## Cell-surface glycoproteins of human CD138+ multiple myeloma plasma cells from patients (rows 1–256 of 513)

Malignant plasma cells were enriched from patients with multiple myeloma using the surface marker CD138 (syndecan-1). Glycoproteins on the surface of the live cells were biotinylated, captured on neutravidin beads and digested on the beads, then labelled with isobaric TMT tags for quantification. The capture enriches the cell surface, but abundant intracellular proteins still come through as background.

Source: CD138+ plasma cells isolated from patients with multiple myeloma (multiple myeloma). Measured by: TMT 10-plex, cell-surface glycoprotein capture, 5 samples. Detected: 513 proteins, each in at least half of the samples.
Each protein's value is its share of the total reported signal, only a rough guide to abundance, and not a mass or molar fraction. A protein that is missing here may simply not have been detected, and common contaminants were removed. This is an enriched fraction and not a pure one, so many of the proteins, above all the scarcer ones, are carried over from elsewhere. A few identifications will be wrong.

| Rank | Gene | Protein id | Amount (%) | Found in | Usual location |
| --- | --- | --- | --- | --- | --- |
| 1 | H2BC12L/H2BC12/H2BC4/… | P57053 | 2.9 | 5/5 | nucleus and chromosome |
| 2 | CD59 | P13987 | 2.8 | 5/5 | cell membrane and secreted |
| 3 | HSP90B1 | P14625 | 2.6 | 5/5 | endoplasmic reticulum and sarcoplasmic reticulum lumen |
| 4 | CD38 | P28907 | 2.5 | 5/5 | cell surface and membrane |
| 5 | IGHA1/IGHA2 | P01876 | 2.2 | 5/5 | secreted and cell membrane |
| 6 | RPN1 | P04843 | 2.2 | 5/5 | endoplasmic reticulum and melanosome |
| 7 | ICAM3 | P32942 | 2.2 | 5/5 | membrane |
| 8 | ACTG1/ACTB/ACTG2/… | P63261 | 1.6 | 5/5 | cytoplasm and cytoskeleton |
| 9 | P4HB | P07237 | 1.4 | 5/5 | endoplasmic reticulum and melanosome |
| 10 | TUBA1B | P68363 | 1.2 | 5/5 | cytoplasm and cytoskeleton |
| 11 | SLC25A6 | P12236 | 1.2 | 5/5 | mitochondrion and membrane |
| 12 | HLA-B | P01889 | 1.2 | 5/5 | cell membrane and endoplasmic reticulum |
| 13 | CD44 | P16070 | 1.1 | 5/5 | cell membrane and cell projection |
| 14 | EEF1A1P5/EEF1A1/EEF1A2 | Q5VTE0 | 1.1 | 5/5 | cytoplasm |
| 15 | FN1 | P02751 | 1 | 5/5 | secreted and extracellular space |
| 16 | CD48 | P09326 | 1 | 5/5 | cell membrane and membrane raft |
| 17 | HSPD1 | P10809 | 0.97 | 5/5 | mitochondrion |
| 18 | COX6C | P09669 | 0.96 | 5/5 | mitochondrion |
| 19 | COX4I1 | P13073 | 0.89 | 5/5 | mitochondrion |
| 20 | HSPA5 | P11021 | 0.89 | 5/5 | endoplasmic reticulum and melanosome |
| 21 | GALNT2 | Q10471 | 0.85 | 5/5 | Golgi and secreted |
| 22 | ITGB2 | P05107 | 0.83 | 5/5 | cell membrane and membrane raft |
| 23 | MAN2A1 | Q16706 | 0.82 | 5/5 | Golgi |
| 24 | ICAM1 | P05362 | 0.8 | 5/5 | membrane |
| 25 | ATP1A1 | P05023 | 0.79 | 5/5 | cell membrane and basolateral cell membrane |
| 26 | HNRNPU | Q00839 | 0.79 | 5/5 | nucleus and chromosome |
| 27 | VIM | P08670 | 0.76 | 5/5 | cytoplasm and cytoskeleton |
| 28 | RPS2 | P15880 | 0.73 | 5/5 | cytoplasm and nucleus |
| 29 | SEMA4A | Q9H3S1 | 0.72 | 5/5 | cell membrane |
| 30 | H1-2/H1-4/H1-3/… | P16403 | 0.69 | 5/5 | nucleus and chromosome |
| 31 | LY75 | O60449 | 0.67 | 5/5 | membrane |
| 32 | TUFM | P49411 | 0.66 | 5/5 | mitochondrion |
| 33 | RAN | P62826 | 0.65 | 5/5 | nucleus and cytoplasm |
| 34 | PTPRC | P08575 | 0.63 | 5/5 | cell membrane and membrane raft |
| 35 | ITGB1 | P05556 | 0.62 | 5/5 | cell membrane and cell projection |
| 36 | RPS6 | P62753 | 0.59 | 5/5 | cytoplasm and nucleus |
| 37 | THBS1 | P07996 | 0.57 | 5/5 | secreted and cell surface |
| 38 | ITGB3 | P05106 | 0.56 | 5/5 | cell membrane and cell projection |
| 39 | PDIA6 | Q15084 | 0.54 | 5/5 | endoplasmic reticulum and cell membrane |
| 40 | RPS3 | P23396 | 0.54 | 5/5 | cytoplasm and nucleus |
| 41 | TMEM30A | Q9NV96 | 0.51 | 5/5 | membrane and cell membrane |
| 42 | RPS11 | P62280 | 0.5 | 5/5 | cytoplasm and nucleus |
| 43 | UQCRC2 | P22695 | 0.49 | 5/5 | mitochondrion |
| 44 | LMAN2 | Q12907 | 0.48 | 5/5 | endoplasmic reticulum and Golgi |
| 45 | SLC2A3/SLC2A14 | P11169 | 0.48 | 5/5 | cell membrane and perikaryon |
| 46 | RPL13A/RPL13AP3 | P40429 | 0.47 | 5/5 | cytoplasm |
| 47 | PDIA3 | P30101 | 0.47 | 5/5 | endoplasmic reticulum and melanosome |
| 48 | STT3B | Q8TCJ2 | 0.46 | 5/5 | endoplasmic reticulum |
| 49 | ERGIC3 | Q9Y282 | 0.44 | 5/5 | endoplasmic reticulum and Golgi |
| 50 | GP9 | P14770 | 0.44 | 5/5 | membrane |
| 51 | RPL21 | P46778 | 0.43 | 5/5 | cytoplasm and cytosol |
| 52 | LTF | P02788 | 0.43 | 5/5 | secreted and cytoplasmic granule |
| 53 | RPL12 | P30050 | 0.42 | 5/5 | cytoplasm |
| 54 | FAM3C | Q92520 | 0.4 | 5/5 | secreted and cytoplasmic vesicle |
| 55 | FLNA | P21333 | 0.4 | 5/5 | cytoplasm and cell cortex |
| 56 | TLN1 | Q9Y490 | 0.4 | 5/5 | cell projection and ruffle membrane |
| 57 | B2M | P61769 | 0.39 | 5/5 | secreted and cell surface |
| 58 | DDOST | P39656 | 0.39 | 5/5 | endoplasmic reticulum |
| 59 | GGT1/GGT3P/GGT2P | P19440 | 0.37 | 5/5 | cell membrane |
| 60 | PRDX1 | Q06830 | 0.36 | 5/5 | cytoplasm and melanosome |
| 61 | RPL13 | P26373 | 0.36 | 5/5 | cytoplasm |
| 62 | SPCS2 | Q15005 | 0.36 | 5/5 | endoplasmic reticulum |
| 63 | ITGA4 | P13612 | 0.36 | 5/5 | membrane |
| 64 | RPS24 | P62847 | 0.35 | 5/5 | cytoplasm and nucleus |
| 65 | GAPDH | P04406 | 0.35 | 5/5 | cytoplasm and cytosol |
| 66 | RPS23 | P62266 | 0.34 | 5/5 | cytoplasm and cytosol |
| 67 | RAC2 | P15153 | 0.33 | 5/5 | cytoplasm |
| 68 | APMAP | Q9HDC9 | 0.33 | 5/5 | membrane |
| 69 | HSPA8 | P11142 | 0.33 | 5/5 | cytoplasm and melanosome |
| 70 | CD46 | P15529 | 0.33 | 5/5 | cytoplasmic vesicle and secretory vesicle |
| 71 | BTN3A1 | O00481 | 0.32 | 5/5 | cell membrane |
| 72 | RPL28 | P46779 | 0.32 | 5/5 | cytoplasm |
| 73 | FGA | P02671 | 0.32 | 5/5 | secreted |
| 74 | TMED4 | Q7Z7H5 | 0.32 | 5/5 | endoplasmic reticulum |
| 75 | ACADVL | P49748 | 0.31 | 5/5 | mitochondrion |
| 76 | TXNDC5 | Q8NBS9 | 0.31 | 5/5 | endoplasmic reticulum |
| 77 | ATP5F1A | P25705 | 0.31 | 5/5 | mitochondrion and cell membrane |
| 78 | LNPEP | Q9UIQ6 | 0.3 | 5/5 | cell membrane and secreted |
| 79 | PCCB | P05166 | 0.29 | 5/5 | mitochondrion |
| 80 | RPL11 | P62913 | 0.29 | 5/5 | nucleus and nucleolus |
| 81 | ATP1B3 | P54709 | 0.29 | 5/5 | apical cell membrane and basolateral cell membrane |
| 82 | RPS3A | P61247 | 0.28 | 5/5 | cytoplasm and nucleus |
| 83 | EEF1G | P26641 | 0.27 | 5/5 |  |
| 84 | H4C1 | P62805 | 0.27 | 5/5 | nucleus and chromosome |
| 85 | NDUFS1 | P28331 | 0.26 | 5/5 | mitochondrion |
| 86 | SLC7A1 | P30825 | 0.26 | 5/5 | cell membrane |
| 87 | INSR | P06213 | 0.26 | 5/5 | cell membrane and late endosome |
| 88 | ADAM17 | P78536 | 0.26 | 5/5 | cell membrane |
| 89 | H2AZ2/H2AZ1/H2AC14/… | Q71UI9 | 0.26 | 5/5 | nucleus and chromosome |
| 90 | RPL7A | P62424 | 0.26 | 5/5 | cytoplasm |
| 91 | IGSF8 | Q969P0 | 0.26 | 5/5 | cell membrane |
| 92 | EIF4A1 | P60842 | 0.26 | 5/5 | cytoplasm and perinuclear region |
| 93 | BSG | P35613 | 0.26 | 5/5 | melanosome and cell membrane |
| 94 | NPM1 | P06748 | 0.25 | 5/5 | nucleus and nucleolus |
| 95 | CYC1 | P08574 | 0.25 | 5/5 | mitochondrion |
| 96 | RRBP1 | Q9P2E9 | 0.24 | 5/5 | endoplasmic reticulum |
| 97 | HLA-A | P04439 | 0.24 | 5/5 | cell membrane and endoplasmic reticulum |
| 98 | RPL10 | P27635 | 0.24 | 5/5 | cytoplasm |
| 99 | RAC1/RAC3 | P63000 | 0.24 | 5/5 | cell membrane and melanosome |
| 100 | FBL | P22087 | 0.24 | 5/5 | nucleus and nucleolus |
| 101 | VCL | P18206 | 0.24 | 5/5 | cell membrane and cell junction |
| 102 | GLG1 | Q92896 | 0.24 | 5/5 | Golgi and cytoplasm |
| 103 | ECH1 | Q13011 | 0.23 | 5/5 | mitochondrion and peroxisome |
| 104 | ST6GAL1 | P15907 | 0.23 | 5/5 | Golgi and secreted |
| 105 | GP1BB | P13224 | 0.23 | 5/5 | membrane |
| 106 | ICAM2 | P13598 | 0.23 | 5/5 | membrane and cell projection |
| 107 | F11R | Q9Y624 | 0.23 | 5/5 | cell junction and tight junction |
| 108 | RPL23 | P62829 | 0.22 | 5/5 | cytoplasm |
| 109 | SLC3A2 | P08195 | 0.21 | 5/5 | apical cell membrane and cell membrane |
| 110 | RPL29 | P47914 | 0.21 | 5/5 | cytoplasm |
| 111 | CYBB | P04839 | 0.21 | 5/5 | cell membrane |
| 112 | ALB | P02768 | 0.21 | 5/5 | secreted |
| 113 | MMRN1 | Q13201 | 0.21 | 5/5 | secreted |
| 114 | PECAM1 | P16284 | 0.2 | 5/5 | cell membrane and membrane raft |
| 115 | IGKV3-20 | P01619 | 0.2 | 4/5 | secreted and cell membrane |
| 116 | RPS17 | P08708 | 0.2 | 5/5 | cytoplasm and nucleus |
| 117 | ST14 | Q9Y5Y6 | 0.2 | 5/5 | membrane |
| 118 | RPL3 | P39023 | 0.2 | 5/5 | nucleus and nucleolus |
| 119 | LUC7L2/LUC7L | Q9Y383 | 0.2 | 5/5 | nucleus and nucleoplasm |
| 120 | PARK7 | Q99497 | 0.19 | 5/5 | cell membrane and cytoplasm |
| 121 | ERAP1 | Q9NZ08 | 0.19 | 5/5 | endoplasmic reticulum |
| 122 | SRPRB | Q9Y5M8 | 0.19 | 5/5 | endoplasmic reticulum |
| 123 | NPTN | Q9Y639 | 0.19 | 5/5 | cell membrane and postsynaptic density |
| 124 | SLC25A3 | Q00325 | 0.19 | 5/5 | mitochondrion |
| 125 | SLC25A5 | P05141 | 0.19 | 5/5 | mitochondrion and membrane |
| 126 | GNAI2/GNAI1/GNAI3 | P04899 | 0.19 | 5/5 | cytoplasm and cytoskeleton |
| 127 | HNRNPA2B1 | P22626 | 0.18 | 5/5 | nucleus and nucleoplasm |
| 128 | ABCC1 | P33527 | 0.18 | 5/5 | cell membrane and basolateral cell membrane |
| 129 | NNT | Q13423 | 0.18 | 5/5 | mitochondrion |
| 130 | RPL37A | P61513 | 0.18 | 5/5 | cytoplasm |
| 131 | PDIA4 | P13667 | 0.18 | 5/5 | endoplasmic reticulum and melanosome |
| 132 | CFL1/CFL2 | P23528 | 0.18 | 5/5 | nucleus and cytoplasm |
| 133 | SDHA | P31040 | 0.18 | 5/5 | mitochondrion |
| 134 | VDAC2 | P45880 | 0.18 | 5/5 | mitochondrion and membrane |
| 135 | NDUFS2 | O75306 | 0.18 | 5/5 | mitochondrion |
| 136 | ACO2 | Q99798 | 0.17 | 5/5 | mitochondrion |
| 137 | PGK1 | P00558 | 0.17 | 5/5 | cytoplasm and cytosol |
| 138 | VTN | P04004 | 0.17 | 5/5 | secreted and extracellular space |
| 139 | SLC1A5 | Q15758 | 0.17 | 5/5 | cell membrane and melanosome |
| 140 | TMED10 | P49755 | 0.17 | 5/5 | endoplasmic reticulum and Golgi |
| 141 | ATP5F1B | P06576 | 0.16 | 5/5 | mitochondrion |
| 142 | TUBB4B/TUBB4A | P68371 | 0.16 | 5/5 | cytoplasm and cytoskeleton |
| 143 | CD40 | P25942 | 0.16 | 5/5 | cell membrane and secreted |
| 144 | RPL18A | Q02543 | 0.16 | 5/5 | cytoplasm |
| 145 | ANO6 | Q4KMQ2 | 0.16 | 5/5 | cell membrane |
| 146 | H3-5/H3C15/H3-4/… | Q6NXT2 | 0.15 | 5/5 | nucleus and chromosome |
| 147 | EEF2 | P13639 | 0.15 | 5/5 | cytoplasm and nucleus |
| 148 | RPL4 | P36578 | 0.15 | 5/5 | cytoplasm |
| 149 | HSP90AB1 | P08238 | 0.15 | 5/5 | cytoplasm and melanosome |
| 150 | TECR | Q9NZ01 | 0.15 | 5/5 | endoplasmic reticulum |
| 151 | JCHAIN | P01591 | 0.15 | 5/5 | secreted |
| 152 | NCL | P19338 | 0.15 | 5/5 | nucleus and nucleolus |
| 153 | HSPA9 | P38646 | 0.14 | 5/5 | mitochondrion and nucleus |
| 154 | STT3A | P46977 | 0.14 | 5/5 | endoplasmic reticulum |
| 155 | ATP5F1C | P36542 | 0.14 | 5/5 | mitochondrion |
| 156 | HYOU1 | Q9Y4L1 | 0.14 | 5/5 | endoplasmic reticulum |
| 157 | ME2 | P23368 | 0.14 | 5/5 | mitochondrion |
| 158 | RPS15A | P62244 | 0.14 | 5/5 | cytoplasm and nucleus |
| 159 | TMED2 | Q15363 | 0.14 | 5/5 | cytoplasmic vesicle membrane and cytoplasmic vesicle |
| 160 | RPS27A/UBA52/UBB/… | P62979 | 0.14 | 5/5 | cytoplasm and nucleus |
| 161 | RAB10/RAB13 | P61026 | 0.14 | 5/5 | cytoplasmic vesicle membrane and Golgi |
| 162 | PLXNB2 | O15031 | 0.14 | 5/5 | cell membrane |
| 163 | CORO1A | P31146 | 0.14 | 5/5 | cytoplasm and cytoskeleton |
| 164 | ELANE | P08246 | 0.14 | 5/5 | cytoplasmic vesicle and phagosome |
| 165 | SPN | P16150 | 0.13 | 5/5 | membrane and cell projection |
| 166 | ZYX | Q15942 | 0.13 | 5/5 | cytoplasm and cytoskeleton |
| 167 | ATP2A3 | Q93084 | 0.13 | 5/5 | nucleus and endoplasmic reticulum |
| 168 | RPS20 | P60866 | 0.13 | 5/5 | cytoplasm |
| 169 | GANAB | Q14697 | 0.13 | 5/5 | endoplasmic reticulum and Golgi |
| 170 | ALDOA | P04075 | 0.13 | 5/5 | cytoplasm and myofibril |
| 171 | GNB2/GNB4 | P62879 | 0.13 | 5/5 | cytoplasm and perinuclear region |
| 172 | ABCE1 | P61221 | 0.13 | 5/5 | cytoplasm and mitochondrion |
| 173 | HNRNPK | P61978 | 0.13 | 5/5 | cytoplasm and nucleus |
| 174 | B4GALT3 | O60512 | 0.13 | 5/5 | Golgi |
| 175 | LAMP1 | P11279 | 0.13 | 5/5 | lysosome and endosome membrane |
| 176 | ATP11C | Q8NB49 | 0.12 | 5/5 | cell membrane and endoplasmic reticulum |
| 177 | RPS9 | P46781 | 0.12 | 5/5 | cytoplasm and nucleus |
| 178 | UQCRC1 | P31930 | 0.12 | 5/5 | mitochondrion |
| 179 | MYH9/MYH11 | P35579 | 0.12 | 5/5 | cytoplasm and cytoskeleton |
| 180 | RPL17 | P18621 | 0.12 | 5/5 | cytoplasm |
| 181 | MELTF | P08582 | 0.12 | 5/5 | cell membrane |
| 182 | COX5A | P20674 | 0.12 | 5/5 | mitochondrion |
| 183 | TMED9 | Q9BVK6 | 0.12 | 5/5 | endoplasmic reticulum and Golgi |
| 184 | C4B/C4A | P0C0L5 | 0.12 | 5/5 | secreted and synapse |
| 185 | DDX17 | Q92841 | 0.12 | 5/5 | nucleus and nucleolus |
| 186 | SLC44A1 | Q8WWI5 | 0.12 | 5/5 | cell membrane and mitochondrion |
| 187 | COPA | P53621 | 0.11 | 5/5 | cytoplasm and Golgi |
| 188 | HP | P00738 | 0.11 | 5/5 | secreted |
| 189 | LGALS1 | P09382 | 0.11 | 5/5 | secreted and extracellular space |
| 190 | FCGR3A/FCGR3B | P08637 | 0.11 | 5/5 | cell membrane and secreted |
| 191 | PRKAR1A | P10644 | 0.11 | 5/5 | cell membrane |
| 192 | CKAP4 | Q07065 | 0.11 | 5/5 | endoplasmic reticulum and cell membrane |
| 193 | LTBP1 | Q14766 | 0.11 | 5/5 | secreted and extracellular space |
| 194 | MPO | P05164 | 0.11 | 5/5 | lysosome |
| 195 | ITGAM | P11215 | 0.11 | 5/5 | cell membrane and membrane raft |
| 196 | SFPQ | P23246 | 0.11 | 5/5 | nucleus and cytoplasm |
| 197 | LY9 | Q9HBG7 | 0.11 | 5/5 | membrane and cell membrane |
| 198 | ACACA | Q13085 | 0.1 | 5/5 | cytoplasm and cytosol |
| 199 | RHOA | P61586 | 0.1 | 5/5 | cell membrane and cytoplasm |
| 200 | SLC25A11 | Q02978 | 0.1 | 5/5 | mitochondrion |
| 201 | ITGA6 | P23229 | 0.1 | 5/5 | cell membrane |
| 202 | TM9SF3 | Q9HD45 | 0.1 | 5/5 | membrane |
| 203 | SEC11A/SEC11B | P67812 | 0.1 | 5/5 | endoplasmic reticulum |
| 204 | RPL36A/RPL36AL | P83881 | 0.099 | 5/5 | cytoplasm |
| 205 | RPL7 | P18124 | 0.099 | 5/5 | cytoplasm |
| 206 | NAMPT | P43490 | 0.099 | 5/5 | nucleus and cytoplasm |
| 207 | RPS16 | P62249 | 0.099 | 5/5 | cytoplasm and nucleus |
| 208 | TARDBP | Q13148 | 0.098 | 5/5 | nucleus and cytoplasm |
| 209 | PRKDC | P78527 | 0.098 | 5/5 | nucleus and nucleolus |
| 210 | FGG | P02679 | 0.097 | 5/5 | secreted |
| 211 | SLC7A5 | Q01650 | 0.096 | 5/5 | apical cell membrane and cell membrane |
| 212 | HLA-C | P10321 | 0.095 | 5/5 | cell membrane and endoplasmic reticulum |
| 213 | MDH2 | P40926 | 0.095 | 5/5 | mitochondrion |
| 214 | ZMPSTE24 | O75844 | 0.095 | 5/5 | endoplasmic reticulum and nucleus |
| 215 | NOMO1/NOMO3/NOMO2 | Q15155 | 0.094 | 5/5 | endoplasmic reticulum |
| 216 | RPLP0/RPLP0P6 | P05388 | 0.093 | 5/5 | nucleus and cytoplasm |
| 217 | CANX | P27824 | 0.093 | 5/5 | endoplasmic reticulum and mitochondrion |
| 218 | MGAT2 | Q10469 | 0.092 | 5/5 | Golgi |
| 219 | CLTC | Q00610 | 0.092 | 5/5 | cytoplasmic vesicle membrane and membrane |
| 220 | SEC61A1/SEC61A2 | P61619 | 0.092 | 5/5 | endoplasmic reticulum |
| 221 | TMED7 | Q9Y3B3 | 0.091 | 5/5 | endoplasmic reticulum and Golgi |
| 222 | EEF1B2 | P24534 | 0.09 | 5/5 |  |
| 223 | ADAR | P55265 | 0.09 | 5/5 | cytoplasm and nucleus |
| 224 | SPCS3 | P61009 | 0.089 | 5/5 | endoplasmic reticulum |
| 225 | IGHG1/IGHG3 | P01857 | 0.087 | 5/5 | secreted and cell membrane |
| 226 | LAP3 | P28838 | 0.087 | 5/5 | cytoplasm |
| 227 | CS | O75390 | 0.087 | 5/5 | mitochondrion |
| 228 | THRAP3 | Q9Y2W1 | 0.086 | 5/5 | nucleus and nucleoplasm |
| 229 | RAB8A | P61006 | 0.086 | 5/5 | cell membrane and Golgi |
| 230 | MAP4 | P27816 | 0.086 | 5/5 | cytoplasm and cytoskeleton |
| 231 | ADGRE5 | P48960 | 0.085 | 4/5 | cell membrane and secreted |
| 232 | BPNT2 | Q9NX62 | 0.085 | 5/5 | Golgi |
| 233 | PSAP | P07602 | 0.085 | 5/5 | lysosome and secreted |
| 234 | ECE1 | P42892 | 0.084 | 5/5 | cell membrane |
| 235 | PPIA | P62937 | 0.084 | 5/5 | cytoplasm and secreted |
| 236 | SLC38A1 | Q9H2H9 | 0.084 | 5/5 | cell membrane |
| 237 | UGGT1 | Q9NYU2 | 0.084 | 5/5 | endoplasmic reticulum |
| 238 | EIF5A2/EIF5AL1/EIF5A | Q9GZV4 | 0.083 | 5/5 | cytoplasm and nucleus |
| 239 | SCP2 | P22307 | 0.083 | 5/5 | peroxisome and cytoplasm |
| 240 | SDF2L1 | Q9HCN8 | 0.082 | 5/5 | endoplasmic reticulum |
| 241 | UBA1 | P22314 | 0.082 | 5/5 | cytoplasm and mitochondrion |
| 242 | HSD17B11 | Q8NBQ5 | 0.082 | 5/5 | endoplasmic reticulum and lipid droplet |
| 243 | SLC25A10 | Q9UBX3 | 0.081 | 5/5 | mitochondrion |
| 244 | PODXL | O00592 | 0.081 | 5/5 | apical cell membrane and cell projection |
| 245 | DECR1 | Q16698 | 0.081 | 5/5 | mitochondrion |
| 246 | TCOF1 | Q13428 | 0.081 | 5/5 | nucleus and nucleolus |
| 247 | ENO1 | P06733 | 0.08 | 5/5 | cytoplasm and cell membrane |
| 248 | ATP1A3/ATP1A2 | P13637 | 0.079 | 5/5 | cell membrane |
| 249 | SMPDL3B | Q92485 | 0.079 | 5/5 | secreted and cell membrane |
| 250 | IMMT | Q16891 | 0.078 | 5/5 | mitochondrion |
| 251 | PPIG | Q13427 | 0.078 | 5/5 | nucleus |
| 252 | HADH | Q16836 | 0.078 | 5/5 | mitochondrion |
| 253 | PTPRA | P18433 | 0.077 | 5/5 | cell membrane and cell junction |
| 254 | DYNC1H1 | Q14204 | 0.077 | 5/5 | cytoplasm and cytoskeleton |
| 255 | HLA-DRB1 | P01911 | 0.077 | 5/5 | cell membrane and endoplasmic reticulum |
| 256 | BTN3A3 | O00478 | 0.075 | 5/5 | cell membrane |

Plasma-cell and myeloma surface antigens such as CD38, CD48, ICAM3 and immunoglobulin alpha heavy chain rank high, as expected for antibody-secreting tumour cells, alongside the ubiquitous complement regulator CD59. ER chaperones and folding enzymes (endoplasmin, BiP, protein disulfide-isomerase) also sit near the top, consistent with the large secretory apparatus of plasma cells and with the carry-over of intracellular proteins during surface capture. Integrin beta-3 and thrombospondin-1 are typical platelet proteins and probably reflect platelets carried into the isolated cells.